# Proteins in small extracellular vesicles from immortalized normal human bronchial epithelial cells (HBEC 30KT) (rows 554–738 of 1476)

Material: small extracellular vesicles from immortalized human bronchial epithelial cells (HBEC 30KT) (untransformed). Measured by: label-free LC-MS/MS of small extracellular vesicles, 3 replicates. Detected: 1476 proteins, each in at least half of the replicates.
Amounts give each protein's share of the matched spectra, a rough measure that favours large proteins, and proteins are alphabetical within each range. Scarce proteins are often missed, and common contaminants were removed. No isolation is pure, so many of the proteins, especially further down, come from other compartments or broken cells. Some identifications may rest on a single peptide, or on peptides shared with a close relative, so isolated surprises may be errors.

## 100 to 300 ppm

| Gene | Protein | Annotated in |
| --- | --- | --- |
| ACAT2 | Acetyl-CoA acetyltransferase, cytosolic | cytoplasm and cytosol |
| CHMP2A | Charged multivesicular body protein 2a | late endosome membrane and nucleus |
| EIF3E | Eukaryotic translation initiation factor 3 subunit E | cytoplasm and nucleus |
| FDPS | Farnesyl pyrophosphate synthase | cytoplasm |
| KLK5 | Kallikrein-5 | secreted |
| MPZL1 | Myelin protein zero-like protein 1 | membrane |
| NPC2 | NPC intracellular cholesterol transporter 2 | secreted and endoplasmic reticulum |
| NUDC | Nuclear migration protein nudC | cytoplasm and cytoskeleton |
| PAFAH1B1 | Platelet-activating factor acetylhydrolase IB subunit beta | cytoplasm and cytoskeleton |
| RPS9 | Small ribosomal subunit protein uS4 | cytoplasm and nucleus |
| RRAS | Ras-related protein R-Ras | cell membrane |
| SEMA7A | Semaphorin-7A | cell membrane |
| TFRC | Transferrin receptor protein 1 | cell membrane and melanosome |
| XPO1 | Exportin-1 | cytoplasm and nucleus |

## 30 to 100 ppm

| Gene | Protein | Annotated in |
| --- | --- | --- |
| A0A087WSV8 | Nucleobindin 2, isoform CRA_b |  |
| AP2A1 | AP-2 complex subunit alpha-1 | cell membrane and membrane |
| AP2A2 | AP-2 complex subunit alpha-2 | cell membrane and membrane |
| ARCN1 | Coatomer subunit delta | cytoplasm and Golgi |
| ARF1 | ADP-ribosylation factor 1 | Golgi and synapse |
| ATIC | Bifunctional purine biosynthesis protein ATIC | cytoplasm and cytosol |
| ATP1B1 | Sodium/potassium-transporting ATPase subunit beta-1 | cell membrane and apical cell membrane |
| ATP1B3 | Sodium/potassium-transporting ATPase subunit beta-3 | apical cell membrane and basolateral cell membrane |
| ATP5F1B | ATP synthase F(1) complex subunit beta, mitochondrial | mitochondrion |
| ATP6V1A | V-type proton ATPase catalytic subunit A | cytoplasm and cytosol |
| BROX | BRO1 domain-containing protein BROX | nucleus |
| C1QBP | Complement component 1 Q subcomponent-binding protein, mitochondrial | mitochondrion and nucleus |
| CA2 | Carbonic anhydrase 2 | cytoplasm and cell membrane |
| CALD1 | Caldesmon |  |
| CAPG | Macrophage-capping protein | nucleus and cytoplasm |
| CAPNS1 | Calpain small subunit 1 | cytoplasm and cell membrane |
| CAVIN1 | Caveolae-associated protein 1 | membrane and caveola |
| CD47 | Leukocyte surface antigen CD47 | cell membrane |
| CD55 | Complement decay-accelerating factor | cell membrane and secreted |
| CDC37 | Hsp90 co-chaperone Cdc37 | cytoplasm |
| CHMP5 | Charged multivesicular body protein 5 | cytoplasm and cytosol |
| CLSTN3 | Calsyntenin-3 | postsynaptic cell membrane and endoplasmic reticulum |
| CLTA | Clathrin light chain A | cytoplasmic vesicle membrane and membrane |
| CNP | 2',3'-cyclic-nucleotide 3'-phosphodiesterase | membrane and melanosome |
| COL4A1 | Collagen alpha-1(IV) chain | secreted and extracellular space |
| COL4A2 | Collagen alpha-2(IV) chain | secreted and extracellular space |
| COLGALT1 | Procollagen galactosyltransferase 1 | endoplasmic reticulum |
| COPS3 | COP9 signalosome complex subunit 3 | cytoplasm and nucleus |
| COPS5 | COP9 signalosome complex subunit 5 | cytoplasm and cytosol |
| CS | Citrate synthase, mitochondrial | mitochondrion |
| CSTB | Cystatin-B | cytoplasm and nucleus |
| DBN1 | Drebrin | cytoplasm and cell projection |
| DMKN | Dermokine | secreted |
| DNAJB11 | DnaJ homolog subfamily B member 11 | endoplasmic reticulum |
| DNM2 | Dynamin-2 | cytoplasm and cytoskeleton |
| DYNC1I2 | Cytoplasmic dynein 1 intermediate chain 2 | cytoplasm and cytoskeleton |
| EIF3D | Eukaryotic translation initiation factor 3 subunit D | cytoplasm |
| EIF3F | Eukaryotic translation initiation factor 3 subunit F | cytoplasm |
| EIF3I | Eukaryotic translation initiation factor 3 subunit I | cytoplasm |
| EIF4G1 | Eukaryotic translation initiation factor 4 gamma 1 |  |
| EIF6 | Eukaryotic translation initiation factor 6 | cytoplasm and nucleus |
| ERAP1 | Endoplasmic reticulum aminopeptidase 1 | endoplasmic reticulum |
| ERO1A | ERO1-like protein alpha | endoplasmic reticulum and Golgi |
| ESD | S-formylglutathione hydrolase | cytoplasm and cytoplasmic vesicle |
| EXT1 | Exostosin-1 | Golgi and endoplasmic reticulum |
| EXT2 | Exostosin-2 | Golgi and endoplasmic reticulum |
| FABP5 | Fatty acid-binding protein 5 | cytoplasm and nucleus |
| FLII | Protein flightless-1 homolog | nucleus and cytoplasm |
| GAA | Lysosomal alpha-glucosidase | lysosome |
| GALNT2 | Polypeptide N-acetylgalactosaminyltransferase 2 | Golgi and secreted |
| GART | Trifunctional purine biosynthetic protein adenosine-3 |  |
| GAS6 | Growth arrest-specific protein 6 | secreted |
| GDI1 | Rab GDP dissociation inhibitor alpha | cytoplasm and Golgi |
| GFPT1 | Glutamine--fructose-6-phosphate aminotransferase [isomerizing] 1 |  |
| GLOD4 | Glyoxalase domain-containing protein 4 |  |
| GNA11 | Guanine nucleotide-binding protein subunit alpha-11 | cell membrane and cytoplasm |
| GNG5 | Guanine nucleotide-binding protein G(I)/G(S)/G(O) subunit gamma-5 | cell membrane |
| GOLM1 | Golgi membrane protein 1 | Golgi |
| GSPT1 | Eukaryotic peptide chain release factor GTP-binding subunit ERF3A |  |
| GSS | Glutathione synthetase |  |
| HNRNPD | Heterogeneous nuclear ribonucleoprotein D0 | nucleus and cytoplasm |
| HNRNPH1 | Heterogeneous nuclear ribonucleoprotein H | nucleus and nucleoplasm |
| HNRNPM | Heterogeneous nuclear ribonucleoprotein M | nucleus and nucleolus |
| HRAS | GTPase HRas | cell membrane and Golgi |
| IL1RAP | Interleukin-1 receptor accessory protein | cell membrane and secreted |
| ILF3 | Interleukin enhancer-binding factor 3 | nucleus and nucleolus |
| IPO7 | Importin-7 | cytoplasm and nucleus |
| KLC1 | Kinesin light chain 1 |  |
| KLKB1 | Plasma kallikrein | secreted |
| KRT7 | Keratin, type II cytoskeletal 7 | cytoplasm |
| LAMP1 | Lysosome-associated membrane glycoprotein 1 | lysosome and endosome membrane |
| LGMN | Legumain | lysosome |
| LYPD3 | Ly6/PLAUR domain-containing protein 3 | cell membrane |
| MAN2A1 | Alpha-mannosidase 2 | Golgi |
| MDH2 | Malate dehydrogenase, mitochondrial | mitochondrion |
| MFAP2 | Microfibrillar-associated protein 2 | secreted and extracellular space |
| MFGE8 | Lactadherin |  |
| MMP3 | Stromelysin-1 | secreted and extracellular space |
| MXRA5 | Matrix-remodeling-associated protein 5 | secreted |
| MYO18A | Unconventional myosin-XVIIIa | Golgi and cytoplasm |
| NAP1L1 | Nucleosome assembly protein 1-like 1 | nucleus and melanosome |
| NARS1 | Asparagine--tRNA ligase, cytoplasmic | cytoplasm |
| NASP | Nuclear autoantigenic sperm protein | cytoplasm and nucleus |
| NCKAP1 | Nck-associated protein 1 | cell membrane and cell projection |
| NEO1 | Neogenin | cell membrane |
| NMT1 | Glycylpeptide N-tetradecanoyltransferase 1 | cytoplasm and cytosol |
| NONO | Non-POU domain-containing octamer-binding protein | nucleus and nucleolus |
| NOTCH3 | Neurogenic locus notch homolog protein 3 | cell membrane and nucleus |
| NRP2 | Neuropilin-2 | membrane and secreted |
| NUMA1 | Nuclear mitotic apparatus protein 1 | nucleus and nucleoplasm |
| NUTF2 | Nuclear transport factor 2 | cytoplasm and cytosol |
| OAF | Out at first protein homolog |  |
| OLA1 | Obg-like ATPase 1 | cytoplasm and nucleus |
| OLFML2A | Olfactomedin-like protein 2A | secreted |
| OTUB1 | Ubiquitin thioesterase OTUB1 | cytoplasm |
| P4HA1 | Prolyl 4-hydroxylase subunit alpha-1 | endoplasmic reticulum |
| PCBP1 | Poly(rC)-binding protein 1 | nucleus and cytoplasm |
| PDXK | Pyridoxal kinase | cytoplasm and cytosol |
| PEBP1 | Phosphatidylethanolamine-binding protein 1 | cytoplasm |
| PGM1 | Phosphoglucomutase-1 | cytoplasm |
| PHGDH | D-3-phosphoglycerate dehydrogenase |  |
| PKP3 | Plakophilin-3 | nucleus and cell junction |
| PLSCR1 | Phospholipid scramblase 1 | cell membrane and nucleus |
| PLXNA1 | Plexin-A1 | cell membrane |
| PPP2R2A | Serine/threonine-protein phosphatase 2A 55 kDa regulatory subunit B alpha isoform |  |
| PRCP | Lysosomal Pro-X carboxypeptidase | lysosome |
| PRKAR2A | cAMP-dependent protein kinase type II-alpha regulatory subunit | cytoplasm and cell membrane |
| PRMT1 | Protein arginine N-methyltransferase 1 | nucleus and nucleoplasm |
| PRMT5 | Protein arginine N-methyltransferase 5 | cytoplasm and nucleus |
| PROCR | Endothelial protein C receptor | membrane |
| PSMB8 | Proteasome subunit beta type-8 | cytoplasm and nucleus |
| PSME1 | Proteasome activator complex subunit 1 |  |
| PTX3 | Pentraxin-related protein PTX3 | secreted |
| RAB7A | Ras-related protein Rab-7a | cytoplasmic vesicle and phagosome membrane |
| RAP2C | Ras-related protein Rap-2c | cytoplasm and recycling endosome membrane |
| RBBP7 | Histone-binding protein RBBP7 | nucleus |
| RHOG | Rho-related GTP-binding protein RhoG | cell membrane |
| RNPEP | Aminopeptidase B | secreted |
| RO60 | RNA-binding protein RO60 | cytoplasm |
| RP2 | Protein XRP2 | cell membrane and cell projection |
| RPL13 | Large ribosomal subunit protein eL13 | cytoplasm |
| RPL35A | Large ribosomal subunit protein eL33 | cytoplasm |
| RPLP1 | Large ribosomal subunit protein P1 |  |
| RPS15A | Small ribosomal subunit protein uS8 | cytoplasm and nucleus |
| RPS25 | Small ribosomal subunit protein eS25 | cytoplasm |
| RPS27 | Small ribosomal subunit protein eS27 | cytoplasm and nucleus |
| RPS5 | Small ribosomal subunit protein uS7 | cytoplasm and nucleus |
| RPS8 | Small ribosomal subunit protein eS8 | cytoplasm and membrane |
| RRAS2 | Ras-related protein R-Ras2 | cell membrane and Golgi |
| RTCB | RNA-splicing ligase RtcB homolog | nucleus and cytoplasm |
| RTN4 | Reticulon-4 | endoplasmic reticulum and cell membrane |
| S100A13 | Protein S100-A13 | cytoplasm and secreted |
| S100P | Protein S100-P | nucleus and cytoplasm |
| SARS1 | Serine--tRNA ligase, cytoplasmic | cytoplasm and nucleus |
| SCAMP3 | Secretory carrier-associated membrane protein 3 | membrane |
| SCARB1 | SCARB1 protein |  |
| SF3B3 | Splicing factor 3B subunit 3 | nucleus |
| SFPQ | Splicing factor, proline- and glutamine-rich | nucleus and cytoplasm |
| SH3BGRL3 | SH3 domain-binding glutamic acid-rich-like protein 3 | cytoplasm and cytosol |
| SHBG | Sex hormone-binding globulin | secreted |
| SLC44A1 | Choline transporter-like protein 1 | cell membrane and mitochondrion |
| SLPI | Antileukoproteinase | secreted |
| SMS | Spermine synthase |  |
| SNAP23 | Synaptosomal-associated protein 23 | cell membrane and synapse |
| SNX2 | Sorting nexin-2 | early endosome membrane and cell projection |
| SNX33 | Sorting nexin-33 | cytoplasm and cytosol |
| SNX6 | Sorting nexin-6 | early endosome and early endosome membrane |
| SRC | Proto-oncogene tyrosine-protein kinase Src | cell membrane and mitochondrion |
| SSB | Lupus La protein | nucleus |
| SSBP1 | Single-stranded DNA-binding protein, mitochondrial | mitochondrion |
| STAT1 | Signal transducer and activator of transcription 1-alpha/beta | cytoplasm and nucleus |
| STRAP | Serine-threonine kinase receptor-associated protein | cytoplasm and nucleus |
| STX4 | Syntaxin-4 | cell membrane and cell projection |
| TES | Testin | cytoplasm and cell junction |
| TMSB4X | Thymosin beta-4 | cytoplasm and cytoskeleton |
| TNFRSF21 | Tumor necrosis factor receptor superfamily member 21 | cell membrane |
| TNPO1 | Transportin-1 | cytoplasm and nucleus |
| TOLLIP | Toll-interacting protein | cytoplasm and endosome |
| TPP1 | Tripeptidyl-peptidase 1 | lysosome and melanosome |
| TPT1 | Translationally-controlled tumor protein | cytoplasm |
| TUBA3E | Tubulin alpha-3E chain | cytoplasm and cytoskeleton |
| TXNDC5 | Thioredoxin domain-containing protein 5 | endoplasmic reticulum |
| USP14 | Ubiquitin carboxyl-terminal hydrolase 14 | cytoplasm and cell membrane |
| USP5 | Ubiquitin carboxyl-terminal hydrolase 5 | cytoplasm and stress granule |
| VAT1 | Synaptic vesicle membrane protein VAT-1 homolog | cytoplasm and mitochondrion |
| VLDLR | Very low-density lipoprotein receptor | cell membrane and membrane |
| VPS4B | Vacuolar protein sorting-associated protein 4B | late endosome membrane |
| WARS1 | Tryptophan--tRNA ligase, cytoplasmic | cytoplasm |
| XYLT2 | Xylosyltransferase 2 | Golgi and secreted |
| YARS1 | Tyrosine--tRNA ligase, cytoplasmic | cytoplasm and nucleus |
| ZYX | Zyxin | cytoplasm and cytoskeleton |